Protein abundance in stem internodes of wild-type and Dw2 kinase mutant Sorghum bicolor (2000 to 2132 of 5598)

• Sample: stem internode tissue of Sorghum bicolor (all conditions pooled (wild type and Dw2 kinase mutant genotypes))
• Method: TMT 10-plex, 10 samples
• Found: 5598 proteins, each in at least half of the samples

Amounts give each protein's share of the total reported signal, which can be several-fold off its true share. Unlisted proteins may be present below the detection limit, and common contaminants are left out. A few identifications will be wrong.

Sobic.007G166300.1 (Arabidopsis lactate/malate dehydrogenase family protein Rice lactate/malate dehydrogenase, putative, expressed): 0.011%; Sobic.001G227800.1 (Arabidopsis Rice expressed protein): 0.011%; Sobic.008G103200.1 (Arabidopsis Prolyl oligopeptidase family protein Rice OsPOP1 - Putative Prolyl Oligopeptidase homologue, expressed): 0.011%; Sobic.003G200200.1 (Arabidopsis SIT4 phosphatase-associated family protein Rice SIT4 phosphatase-associated protein domain containing protein, expressed): 0.011%; Sobic.009G209200.1 (Arabidopsis serine acetyltransferase 1): 0.011%; Sobic.002G113800.1 (Arabidopsis spermidine synthase 1 Rice spermidine synthase, putative, expressed): 0.011%; Sobic.002G299700.1 (Arabidopsis Golgi-localized GRIP domain-containing protein Rice ATGRIP/GRIP, putative, expressed): 0.011%; Sobic.006G111700.1 (Arabidopsis porphyromonas-type peptidyl-arginine deiminase family protein Rice agmatine deiminase, putative, expressed): 0.011%; Sobic.002G147600.2 (Arabidopsis ubiquitin-protein ligase 1 Rice ubiquitin-protein ligase 1, putative, expressed): 0.011%; Sobic.003G101400.2 (Arabidopsis SIN3-like 4 Rice transcriptional repressor, putative, expressed): 0.011%; Sobic.001G058100.1 (Arabidopsis Protein of unknown function (DUF1000) Rice thioredoxin, putative, expressed): 0.011%; Sobic.002G138800.1 (Arabidopsis rotamase cyclophilin 2 Rice peptidyl-prolyl cis-trans isomerase, putative, expressed): 0.011%; Sobic.010G047600.1 (Arabidopsis Plant protein of unknown function (DUF247) Rice plant protein of unknown function domain containing protein, expressed): 0.011%; Sobic.003G301200.1 (Arabidopsis ROP interactive partner 5 Rice expressed protein): 0.011%; Sobic.009G139800.1 (Arabidopsis guanosine nucleotide diphosphate dissociation inhibitor 1 Rice rab GDP dissociation inhibitor alpha, putative, expressed): 0.011%.
Sobic.001G382200.1 (Arabidopsis eukaryotic translation initiation factor 2 beta subunit Rice eukaryotic translation initiation factor 2 subunit beta, putative, expressed): 0.011%; Sobic.001G157300.1 (Arabidopsis Transducin/WD40 repeat-like superfamily protein Rice expressed protein): 0.011%; Sobic.005G199200.1 (Arabidopsis Rice nuclear pore protein 84/107 containing protein, expressed): 0.011%; Sobic.010G212700.1 (Arabidopsis tetraspanin7 Rice tetraspanin family protein, putative, expressed): 0.011%; Sobic.002G033700.1 (Arabidopsis Outer arm dynein light chain 1 protein Rice AIR9 protein, putative, expressed): 0.011%; Sobic.008G129400.1 (Arabidopsis Cytochrome c oxidase subunit Vc family protein Rice cytochrome c oxidase polypeptide Vc, putative, expressed): 0.011%; Sobic.010G125700.1 (Arabidopsis proteasome activating protein 200 Rice HEAT repeat family protein, putative, expressed): 0.011%; Sobic.010G171800.1 (Arabidopsis Plant L-ascorbate oxidase Rice L-ascorbate oxidase precursor, putative, expressed): 0.011%; Sobic.004G268000.2 (Arabidopsis pyrophosphorylase 4 Rice soluble inorganic pyrophosphatase, putative, expressed): 0.011%; Sobic.001G247600.1 (Arabidopsis GDP-D-mannose 3\,5\-epimerase Rice NAD dependent epimerase/dehydratase family protein, putative, expressed): 0.011%; Sobic.004G319800.1 (Arabidopsis chaperonin 20 Rice chaperonin, putative, expressed): 0.011%; Sobic.001G490500.1 (Arabidopsis Rice conserved oligomeric Golgi complex component 4, related, putative, expressed): 0.011%; Sobic.001G403200.1 (Arabidopsis inflorescence meristem receptor-like kinase 2 Rice receptor-like kinase RHG1, putative, expressed): 0.011%; Sobic.002G233500.1 (Arabidopsis uclacyanin 1 Rice plastocyanin-like domain containing protein, putative, expressed): 0.011%; Sobic.001G404800.1 (Arabidopsis Cox19-like CHCH family protein Rice CHCH domain containing protein, expressed): 0.011%.
Sobic.001G077200.1: 0.011%; Sobic.001G186100.1 (Arabidopsis RNA-binding protein 45A Rice RNA recognition motif containing protein, putative, expressed): 0.011%; Sobic.006G214000.1 (Arabidopsis chromomethylase 3 Rice expressed protein): 0.011%; Sobic.007G197800.1 (Arabidopsis Ribosomal protein L32e Rice 60S ribosomal protein L32, putative, expressed): 0.011%; Sobic.001G239800.1 (Arabidopsis Polynucleotidyl transferase, ribonuclease H fold protein with HRDC domain Rice 3-5 exonuclease family protein, putative, expressed): 0.011%; Sobic.001G543900.2 (Arabidopsis H(+)-ATPase 7 Rice E1-E2 ATPase domain containing protein, expressed): 0.011%; Sobic.001G512300.1 (Arabidopsis voltage dependent anion channel 4 Rice outer mitochondrial membrane porin, putative, expressed): 0.011%; Sobic.001G516100.1 (Arabidopsis BR-signaling kinase 1 Rice protein kinase family protein, putative, expressed): 0.011%; Sobic.002G366400.1 (Arabidopsis histone deacetylase 5 Rice histone deacetylase, putative, expressed): 0.011%; Sobic.010G021300.2 (Arabidopsis histone H1-3 Rice histone H1, putative, expressed): 0.011%; Sobic.001G451500.3 (Arabidopsis glutamine synthase clone R1 Rice glutamine synthetase, catalytic domain containing protein, expressed): 0.011%; Sobic.001G219600.1 (Arabidopsis ARM repeat superfamily protein Rice importin-beta N-terminal domain containing protein, expressed): 0.011%; Sobic.006G211800.1 (Arabidopsis Coatomer epsilon subunit Rice coatomer subunit epsilon, putative, expressed): 0.011%; Sobic.003G008900.1 (Arabidopsis D-isomer specific 2-hydroxyacid dehydrogenase family protein Rice erythronate-4-phosphate dehydrogenase domain containing protein, expressed): 0.011%; Sobic.006G274200.1 (Arabidopsis Eukaryotic aspartyl protease family protein Rice Eukaryotic aspartyl protease domain containing protein, expressed): 0.011%.
Sobic.002G412800.1 (Arabidopsis Rubber elongation factor protein (REF) Rice stress-related protein, putative, expressed): 0.011%; Sobic.001G177100.1 (Arabidopsis GTP-binding family protein Rice GTPase of unknown function domain containing protein, putative, expressed): 0.011%; Sobic.001G079100.1 (Arabidopsis SWIB complex BAF60b domain-containing protein Rice upstream activation factor subunit spp27, putative, expressed): 0.011%; Sobic.009G120100.1 (Arabidopsis Peptidase S24/S26A/S26B/S26C family protein Rice OsSigP5 - Putative Type I Signal Peptidase homologue): 0.011%; Sobic.004G047100.1 (Arabidopsis EPS15 homology domain 1 Rice EH domain-containing protein 1, putative, expressed): 0.011%; Sobic.006G059500.1 (Arabidopsis sphere organelles protein-related Rice expressed protein): 0.011%; Sobic.001G473200.1: 0.011%; Sobic.002G252100.1 (Arabidopsis methyl-CPG-binding domain protein 02 Rice methyl-binding domain protein MBD, putative, expressed): 0.011%; Sobic.009G182200.1 (Arabidopsis Drug/metabolite transporter superfamily protein Rice domain of unknown function, DUF250 domain containing protein, expressed): 0.011%; Sobic.004G341100.2 (Arabidopsis phloem protein 2-B1 Rice OsFBX70 - F-box domain containing protein, expressed): 0.011%; Sobic.009G029700.1 (Arabidopsis HOPW1-1-interacting 1 Rice aminotransferase, putative, expressed): 0.011%; Sobic.003G264200.1 (Arabidopsis flower-specific, phytochrome-associated protein phosphatase 3 Rice Ser/Thr protein phosphatase family protein, putative, expressed): 0.011%; Sobic.007G203200.1 (Arabidopsis oligouridylate binding protein 1B Rice RNA recognition motif containing protein, putative, expressed): 0.011%; Sobic.001G434400.1 (Arabidopsis Rice ufm1-conjugating enzyme 1, putative, expressed): 0.011%; Sobic.004G058200.1 (Arabidopsis phosphorylcholine cytidylyltransferase Rice cytidylyltransferase domain containing protein, expressed): 0.011%.
Sobic.006G119200.1 (Arabidopsis Copper amine oxidase family protein Rice copper methylamine oxidase precursor, putative, expressed): 0.011%; Sobic.004G310500.1 (Arabidopsis YbaK/aminoacyl-tRNA synthetase-associated domain Rice ybaK/prolyl-tRNA synthetase family protein, putative, expressed): 0.011%; Sobic.002G234300.1 (Arabidopsis S-adenosyl-L-methionine-dependent methyltransferases superfamily protein Rice NOL1/NOP2/sun family protein, putative, expressed): 0.011%; Sobic.002G374400.1 (Arabidopsis Rice expressed protein): 0.011%; Sobic.004G189900.1 (Arabidopsis somatic embryogenesis receptor-like kinase 1 Rice BRASSINOSTEROID INSENSITIVE 1-associated receptor kinase 1 precursor, putative, expressed): 0.011%; Sobic.004G242100.1 (Arabidopsis RNA-processing, Lsm domain Rice expressed protein): 0.011%; Sobic.004G248800.1 (Arabidopsis ADP-ribosylation factor-like A1A Rice ADP-ribosylation factor, putative, expressed): 0.011%; Sobic.007G168200.1 (Arabidopsis Cyclophilin-like peptidyl-prolyl cis-trans isomerase family protein Rice peptidyl-prolyl cis-trans isomerase, putative, expressed): 0.011%; Sobic.010G086200.3 (Arabidopsis GRAM domain family protein Rice GRAM domain containing protein, expressed): 0.011%; Sobic.004G260800.1 (Arabidopsis fatty acid desaturase 2 Rice fatty acid desaturase, putative, expressed): 0.011%; Sobic.001G389600.1 (Arabidopsis Leucine-rich receptor-like protein kinase family protein Rice expressed protein): 0.011%; Sobic.007G076000.2 (Arabidopsis cinnamyl alcohol dehydrogenase 9 Rice dehydrogenase, putative, expressed): 0.011%; Sobic.004G142800.1 (Arabidopsis Papain family cysteine protease Rice cysteine proteinase 1 precursor, putative, expressed): 0.011%; Sobic.006G182200.3 (Arabidopsis transducin family protein / WD-40 repeat family protein Rice WD domain, G-beta repeat domain containing protein, expressed): 0.011%; Sobic.004G333100.1 (Arabidopsis Rice expressed protein): 0.011%.
Sobic.006G141600.1 (Arabidopsis Isocitrate/isopropylmalate dehydrogenase family protein Rice dehydrogenase, putative, expressed): 0.011%; Sobic.001G444300.1 (Arabidopsis LisH and RanBPM domains containing protein Rice expressed protein): 0.011%; Sobic.009G138700.1 (Arabidopsis transducin family protein / WD-40 repeat family protein Rice WD repeat-containing protein 55, putative, expressed): 0.011%; Sobic.005G090900.1 (Arabidopsis Glycinamide ribonucleotide (GAR) synthetase Rice phosphoribosylamine--glycine ligase, putative, expressed): 0.011%; Sobic.002G337300.1 (Arabidopsis Zinc finger, RING-type): 0.011%; Sobic.005G110442.2 (Arabidopsis glutathione peroxidase 2 Rice glutathione peroxidase, putative, expressed): 0.011%; Sobic.009G219000.1 (Arabidopsis ENTH/ANTH/VHS superfamily protein Rice ANTH/ENTH domain containing protein, putative, expressed): 0.011%; Sobic.003G138900.3 (Arabidopsis Pyridoxal phosphate (PLP)-dependent transferases superfamily protein Rice aminotransferase, putative, expressed): 0.011%; Sobic.010G232900.1 (Arabidopsis SWAP (Suppressor-of-White-APricot)/surp RNA-binding domain-containing protein Rice surp module family protein, putative, expressed): 0.011%; Sobic.010G237000.2 (Arabidopsis Translation machinery associated TMA7 Rice coiled-coil domain-containing protein 72, putative, expressed): 0.011%; Sobic.006G134100.2 (Arabidopsis NAD(P)-binding Rossmann-fold superfamily protein Rice carbonyl reductase 3, putative, expressed): 0.011%; Sobic.003G307900.1 (Arabidopsis BSD domain-containing protein Rice BSD domain containing protein, expressed): 0.011%; Sobic.008G033200.2 (Arabidopsis Aluminium induced protein with YGL and LRDR motifs Rice stem-specific protein TSJT1, putative, expressed): 0.011%; Sobic.004G117800.1 (Arabidopsis Calcineurin-like metallo-phosphoesterase superfamily protein Rice Ser/Thr protein phosphatase family protein, putative, expressed): 0.011%; Sobic.006G172700.1: 0.011%.
Sobic.002G282500.1 (Arabidopsis phospholipase D delta Rice phospholipase D, putative, expressed): 0.011%; Sobic.001G434700.1 (Arabidopsis GHMP kinase family protein Rice phosphomevalonate kinase, putative, expressed): 0.011%; Sobic.001G485800.1 (Arabidopsis Nitrilase/cyanide hydratase and apolipoprotein N-acyltransferase family protein Rice nitrilase, putative, expressed): 0.011%; Sobic.001G116400.2 (Arabidopsis glutamine synthase clone F11 Rice glutamine synthetase, catalytic domain containing protein, expressed): 0.011%; Sobic.006G279200.1 (Arabidopsis DDB1-CUL4 associated factor 1 Rice expressed protein): 0.011%; Sobic.007G079600.1 (Arabidopsis Thioesterase superfamily protein Rice FabA-like domain containing protein, expressed): 0.011%; Sobic.001G533100.1 (Arabidopsis L-fucokinase/GDP-L-fucose pyrophosphorylase Rice GHMP kinases ATP-binding protein, putative, expressed): 0.011%; Sobic.003G155300.1 (Arabidopsis lipoamide dehydrogenase 1 Rice dihydrolipoyl dehydrogenase, putative, expressed): 0.011%; Sobic.002G398901.1 (Arabidopsis cytochrome-c oxidases): 0.011%; Sobic.002G226900.1 (Arabidopsis ARP protein (REF) Rice zinc-binding alcohol dehydrogenase domain-containing protein 2, putative, expressed): 0.011%; Sobic.010G111200.1 (Arabidopsis GAST1 protein homolog 4 Rice GASR7 - Gibberellin-regulated GASA/GAST/Snakin family protein precursor, expressed): 0.011%; Sobic.004G253900.1 (Arabidopsis BSD domain-containing protein Rice BSD domain-containing protein, putative, expressed): 0.011%; Sobic.010G134100.1 (Arabidopsis Mitochondrial glycoprotein family protein Rice mitochondrial glycoprotein, putative, expressed): 0.011%; Sobic.009G166500.1 (Arabidopsis Ribosomal protein S12/S23 family protein Rice 40S ribosomal protein S23, putative, expressed): 0.011%; Sobic.001G439600.1 (Arabidopsis regulatory particle non-ATPase 10 Rice 26S proteasome non-ATPase regulatory subunit 4, putative, expressed): 0.011%.
Sobic.003G433500.1 (Arabidopsis arginine/serine-rich 45 Rice transposon protein, putative, CACTA, En/Spm sub-class, expressed): 0.011%; Sobic.007G191800.2 (Arabidopsis ARM repeat superfamily protein Rice expressed protein): 0.011%; Sobic.001G172800.2 (Arabidopsis ATPase E1 Rice RNA recognition motif containing protein, putative, expressed): 0.011%; Sobic.001G542400.2 (Arabidopsis transcription regulators Rice CCR4-Not complex component, Not1domain containing protein, expressed): 0.011%; Sobic.007G211700.1 (Arabidopsis Ribosomal protein L31e family protein Rice 60S ribosomal protein L31, putative, expressed): 0.011%; Sobic.001G501600.1 (Arabidopsis Acyl-CoA N-acyltransferases (NAT) superfamily protein Rice acetyltransferase, GNAT family, putative, expressed): 0.011%; Sobic.001G281900.1 (Arabidopsis ADP-ribosylation factor B1B Rice miro, putative, expressed): 0.011%; Sobic.004G162500.1 (Arabidopsis Mitochondrial import inner membrane translocase subunit Tim17/Tim22/Tim23 family protein Rice SAM domain family protein, expressed): 0.011%; Sobic.010G251200.2 (Arabidopsis UDP-sugar pyrophosphorylase Rice UTP--glucose-1-phosphate uridylyltransferase, putative, expressed): 0.011%; Sobic.006G238700.1 (Arabidopsis Calcium-dependent lipid-binding (CaLB domain) family protein Rice C2 domain containing protein, expressed): 0.011%; Sobic.010G047000.1 (Arabidopsis Transport protein particle (TRAPP) component Rice transport protein particle component, Bet3, domain containing protein, expressed): 0.011%; Sobic.009G030400.2 (Arabidopsis EYES ABSENT homolog Rice eyes absent homolog 4, putative, expressed): 0.011%; Sobic.002G174900.2 (Arabidopsis nitrogen fixation S (NIFS)-like 1 Rice cysteine desulfurase 1, mitochondrial precursor, putative, expressed): 0.011%; Sobic.001G125200.1 (Arabidopsis ARM repeat superfamily protein Rice HEAT repeat family protein, putative, expressed): 0.011%; Sobic.004G075900.1 (Arabidopsis cellulose synthase-like A02 Rice CSLA1 - cellulose synthase-like family A): 0.011%.
Sobic.002G054700.1 (Arabidopsis Aldolase-type TIM barrel family protein Rice indole-3-glycerol phosphate lyase, chloroplast precursor, putative, expressed): 0.011%; Sobic.001G074000.1 (Arabidopsis Leucine-rich receptor-like protein kinase family protein Rice receptor protein kinase CLAVATA1 precursor, putative, expressed): 0.011%; Sobic.001G051500.1 (Arabidopsis P-loop containing nucleoside triphosphate hydrolases superfamily protein Rice DEAD-box ATP-dependent RNA helicase, putative, expressed): 0.01%; Sobic.003G031400.1 (Arabidopsis Rice harpin-induced protein 1 domain containing protein, expressed): 0.01%; Sobic.009G149400.1 (Arabidopsis aspartate aminotransferase Rice aminotransferase, classes I and II, domain containing protein, expressed): 0.01%; Sobic.006G187000.1 (Arabidopsis Leucine-rich receptor-like protein kinase family protein Rice leucine-rich repeat family protein, putative, expressed): 0.01%; Sobic.004G265600.1 (Arabidopsis Tetratricopeptide repeat (TPR)-like superfamily protein Rice tetratricopeptide repeat domain containing protein, expressed): 0.01%; Sobic.006G029700.1 (Arabidopsis FAD-dependent oxidoreductase family protein Rice FAD dependent oxidoreductase domain containing protein, expressed): 0.01%; Sobic.006G173100.2 (Arabidopsis pre-mRNA processing ribonucleoprotein binding region-containing protein Rice pre-mRNA-processing factor 31, putative, expressed): 0.01%; Sobic.003G044400.1 (Arabidopsis small nuclear ribonucleoprotein F Rice LSM domain containing protein, expressed): 0.01%; Sobic.001G134200.2 (Arabidopsis Rice expressed protein): 0.01%; Sobic.008G081900.2 (Arabidopsis CLPC homologue 1 Rice ATP-dependent Clp protease ATP-binding subunit clpA homolog,chloroplast precursor, putative, expressed): 0.01%; Sobic.010G251000.1 (Arabidopsis RUB1 conjugating enzyme 1 Rice ubiquitin-conjugating enzyme, putative, expressed): 0.01%.